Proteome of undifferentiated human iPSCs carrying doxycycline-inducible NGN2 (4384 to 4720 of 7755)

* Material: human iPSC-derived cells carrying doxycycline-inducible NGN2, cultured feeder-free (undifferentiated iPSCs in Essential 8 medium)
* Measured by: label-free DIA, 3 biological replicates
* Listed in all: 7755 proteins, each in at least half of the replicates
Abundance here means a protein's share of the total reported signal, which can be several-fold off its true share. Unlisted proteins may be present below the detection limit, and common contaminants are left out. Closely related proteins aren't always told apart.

* ANXA1 — 15 ppm
* AKAP13 — 15 ppm
* MAP2K2 — 15 ppm
* KIF23 — 15 ppm
* DAAM1 — 15 ppm
* PPM1F — 15 ppm
* TMEM132A — 15 ppm
* GPC1 — 15 ppm
* TACC2 — 15 ppm
* RELA — 15 ppm
* AS3MT — 15 ppm
* FAM20B — 15 ppm
* WIPF2 — 15 ppm
* TRAF2 — 15 ppm
* NIT2 — 15 ppm
* RECQL5 — 15 ppm
* NUF2 — 15 ppm
* VTI1A — 15 ppm
* TMEM115 — 15 ppm
* RXRB — 15 ppm
* DHRS13 — 15 ppm
* SMG8 — 15 ppm
* TCF12 — 15 ppm
* PHPT1 — 15 ppm
* FHIP2B — 15 ppm
* NHEJ1 — 15 ppm
* GCC1 — 15 ppm
* CCNL2 — 15 ppm
* POFUT2 — 15 ppm
* ELAVL2 — 15 ppm
* PIP4K2B — 15 ppm
* KIF4A — 15 ppm
* DNAJB5 — 15 ppm
* PISD — 15 ppm
* ATP11C — 15 ppm
* TMF1 — 15 ppm
* AHDC1 — 15 ppm
* TCTN3 — 15 ppm
* TBK1 — 15 ppm
* OIP5 — 15 ppm
* ATPAF2 — 15 ppm
* ELAVL4 — 15 ppm
* MPC2 — 15 ppm
* TOR3A — 15 ppm
* SPRY4 — 15 ppm
* VPS72 — 15 ppm
* ARMC9 — 15 ppm
* STK3 — 15 ppm
* GPR107 — 15 ppm
* OSGEPL1 — 15 ppm
* TRIT1 — 15 ppm
* RBM33 — 15 ppm
* MIB1 — 15 ppm
* CAV1 — 15 ppm
* COG1 — 15 ppm
* IKBKG — 15 ppm
* EXTL3 — 15 ppm
* METTL15 — 15 ppm
* FLCN — 15 ppm
* RUNDC1 — 15 ppm
* PURA — 15 ppm
* COMMD10 — 15 ppm
* POMK — 15 ppm
* DIP2B — 15 ppm
* CTU1 — 15 ppm
* PSEN1 — 14 ppm
* CWC25 — 14 ppm
* ACBD5 — 14 ppm
* HARS2 — 14 ppm
* DCAF8 — 14 ppm
* NR2C2AP — 14 ppm
* PKN3 — 14 ppm
* TBC1D9B — 14 ppm
* NAT14 — 14 ppm
* VASH2 — 14 ppm
* EFR3A — 14 ppm
* PLS1 — 14 ppm
* AKT2 — 14 ppm
* TENT4B — 14 ppm
* PRR12 — 14 ppm
* TAF4 — 14 ppm
* SMG1 — 14 ppm
* ARG2 — 14 ppm
* SPTBN2 — 14 ppm
* GLRX — 14 ppm
* KATNB1 — 14 ppm
* NXT2 — 14 ppm
* TMEM87A — 14 ppm
* CC2D1A — 14 ppm
* JPH1 — 14 ppm
* DHRSX — 14 ppm
* PPHLN1 — 14 ppm
* RANGRF — 14 ppm
* BCS1L — 14 ppm
* LINGO1 — 14 ppm
* VPS26B — 14 ppm
* REEP3 — 14 ppm
* YIPF6 — 14 ppm
* RFX1 — 14 ppm
* RSBN1L — 14 ppm
* CRYM — 14 ppm
* PET100 — 14 ppm
* BCAT2 — 14 ppm
* UBAP2 — 14 ppm
* IQSEC2 — 14 ppm
* ANK3 — 14 ppm
* DTNB — 14 ppm
* METTL9 — 14 ppm
* CENPM — 14 ppm
* SPAG5 — 14 ppm
* ANK2 — 14 ppm
* LAMC3 — 14 ppm
* THEM6 — 14 ppm
* COX17 — 14 ppm
* RBFA — 14 ppm
* ZNF483 — 14 ppm
* ANAPC10 — 14 ppm
* RIPK1 — 14 ppm
* INTS9 — 14 ppm
* TXNDC15 — 14 ppm
* GADD45GIP1 — 14 ppm
* PRKAR1B — 14 ppm
* DHX33 — 14 ppm
* DYM — 14 ppm
* CENPH — 14 ppm
* SUV39H2 — 14 ppm
* STX6 — 14 ppm
* VMA22 — 14 ppm
* SLC38A9 — 14 ppm
* GLTP — 14 ppm
* BAX — 14 ppm
* SP3 — 14 ppm
* TPRG1L — 14 ppm
* BLVRB — 14 ppm
* RAPGEF2 — 14 ppm
* CETN3 — 14 ppm
* LPCAT4 — 14 ppm
* AKT1 — 14 ppm
* LONP2 — 14 ppm
* N4BP2 — 14 ppm
* ATAD2B — 14 ppm
* PEX16 — 14 ppm
* FREM2 — 14 ppm
* TMEM63A — 14 ppm
* LMF2 — 14 ppm
* FAM32A — 14 ppm
* MAGI1 — 14 ppm
* REXO4 — 14 ppm
* BRAF — 14 ppm
* C1GALT1C1 — 14 ppm
* OSBP2 — 14 ppm
* DSCC1 — 14 ppm
* PANK4 — 14 ppm
* RIC8B — 14 ppm
* RDH13 — 14 ppm
* FNDC3B — 14 ppm
* PALM3 — 14 ppm
* ARVCF — 14 ppm
* CLN5 — 14 ppm
* MED12 — 14 ppm
* LXN — 14 ppm
* SLMAP — 14 ppm
* PHYH — 14 ppm
* ISG15 — 14 ppm
* SNF8 — 14 ppm
* UFC1 — 14 ppm
* DGCR8 — 14 ppm
* COL26A1 — 14 ppm
* SLC25A20 — 14 ppm
* FKBP9 — 14 ppm
* MRM1 — 14 ppm
* TIMELESS — 14 ppm
* DESI1 — 14 ppm
* ACSS2 — 14 ppm
* PHF8 — 14 ppm
* PPP1R21 — 14 ppm
* DDA1 — 14 ppm
* ZBTB48 — 14 ppm
* MCCC1 — 14 ppm
* AGMAT — 14 ppm
* UACA — 14 ppm
* EEF2K — 14 ppm
* HEATR5A — 14 ppm
* DYNLT1 — 14 ppm
* CHUK — 14 ppm
* RPS19BP1 — 14 ppm
* ZNF428 — 14 ppm
* MRPS18C — 14 ppm
* ACYP1 — 14 ppm
* PAXIP1 — 14 ppm
* ARK2N — 14 ppm
* NOM1 — 14 ppm
* FAM120B — 14 ppm
* IL17RD — 14 ppm
* ALKBH7 — 14 ppm
* GFRA2 — 14 ppm
* SAMD4B — 14 ppm
* PRELID1 — 14 ppm
* WDR6 — 14 ppm
* INPP5F — 14 ppm
* ESRP2 — 14 ppm
* SIX6 — 14 ppm
* RND3 — 14 ppm
* ZWINT — 14 ppm
* SDHC — 14 ppm
* PLEKHO2 — 14 ppm
* TAPBP — 14 ppm
* VPS35L — 14 ppm
* WASHC3 — 13 ppm
* ZDHHC17 — 13 ppm
* YTHDF1 — 13 ppm
* SSNA1 — 13 ppm
* ZGPAT — 13 ppm
* USP32 — 13 ppm
* PDK1 — 13 ppm
* SORBS1 — 13 ppm
* ANKRD10 — 13 ppm
* RAB22A — 13 ppm
* CAMSAP1 — 13 ppm
* RABGGTA — 13 ppm
* MTHFR — 13 ppm
* GEMIN8 — 13 ppm
* CHMP1B — 13 ppm
* SNX17 — 13 ppm
* MYORG — 13 ppm
* HAUS5 — 13 ppm
* SEMA4B — 13 ppm
* VMA12 — 13 ppm
* PEX11B — 13 ppm
* USP9Y — 13 ppm
* MAU2 — 13 ppm
* KIAA2013 — 13 ppm
* RPAIN — 13 ppm
* PHLDB2 — 13 ppm
* CCDC127 — 13 ppm
* DMXL1 — 13 ppm
* BRCA1 — 13 ppm
* SLC17A5 — 13 ppm
* TSEN34 — 13 ppm
* HMCES — 13 ppm
* LSM12 — 13 ppm
* MOB2 — 13 ppm
* USP36 — 13 ppm
* USP16 — 13 ppm
* ATAD2 — 13 ppm
* RBMXL1 — 13 ppm
* B3GAT3 — 13 ppm
* CUTA — 13 ppm
* SEPTIN3 — 13 ppm
* PEX5 — 13 ppm
* SPG21 — 13 ppm
* METTL21A — 13 ppm
* DVL3 — 13 ppm
* TRIM21 — 13 ppm
* GOLGA3 — 13 ppm
* HS1BP3 — 13 ppm
* SMC5 — 13 ppm
* PPP4R2 — 13 ppm
* WRAP53 — 13 ppm
* ARID4B — 13 ppm
* NDUFAF1 — 13 ppm
* ELMO2 — 13 ppm
* ZNF609 — 13 ppm
* ARAF — 13 ppm
* C18orf21 — 13 ppm
* HAGH — 13 ppm
* ANKRD46 — 13 ppm
* SMAD3 — 13 ppm
* ZNF512B — 13 ppm
* MTARC2 — 13 ppm
* TAOK2 — 13 ppm
* PDPK1 — 13 ppm
* SACS — 13 ppm
* VANGL1 — 13 ppm
* ACAP2 — 13 ppm
* NEXN — 13 ppm
* UBE2G1 — 13 ppm
* ABRAXAS2 — 13 ppm
* DHPS — 13 ppm
* RPP40 — 13 ppm
* SPECC1 — 13 ppm
* KHDC4 — 13 ppm
* DMAC1 — 13 ppm
* VRK3 — 13 ppm
* MICU1 — 13 ppm
* ACSF3 — 13 ppm
* RNF114 — 13 ppm
* BCL2L12 — 13 ppm
* CCNT2 — 13 ppm
* AVEN — 13 ppm
* COG3 — 13 ppm
* EXOG — 13 ppm
* MIEF1 — 13 ppm
* TP53 — 13 ppm
* TBP — 13 ppm
* MAP4K5 — 13 ppm
* ZNF143 — 13 ppm
* PRUNE1 — 13 ppm
* ATG12 — 13 ppm
* CCDC117 — 13 ppm
* PAN2 — 13 ppm
* BUB1 — 13 ppm
* CHTF8 — 13 ppm
* PGGT1B — 13 ppm
* DSN1 — 13 ppm
* CDS2 — 13 ppm
* RPTOR — 13 ppm
* PRKD3 — 13 ppm
* HUS1 — 13 ppm
* ARRB1 — 13 ppm
* BIRC5 — 13 ppm
* TAF2 — 13 ppm
* VAMP7 — 13 ppm
* PLEKHA6 — 13 ppm
* PBK — 13 ppm
* SMG9 — 13 ppm
* UNC13B — 13 ppm
* TERF2IP — 13 ppm
* PHF20L1 — 13 ppm
* PLXNB1 — 13 ppm
* TOP3A — 13 ppm
* ZNF579 — 13 ppm
* SFXN5 — 13 ppm
* ATG7 — 13 ppm
* COMMD9 — 13 ppm
* MT-ND4 — 13 ppm
* STXBP4 — 13 ppm
* MED29 — 13 ppm
* OLFML3 — 13 ppm
* PARS2 — 13 ppm
* VRK2 — 13 ppm
* PIKFYVE — 13 ppm
* ARMH3 — 13 ppm
* DNA2 — 13 ppm
* N4BP1 — 13 ppm
* DCTN6 — 13 ppm
* BMP2K — 13 ppm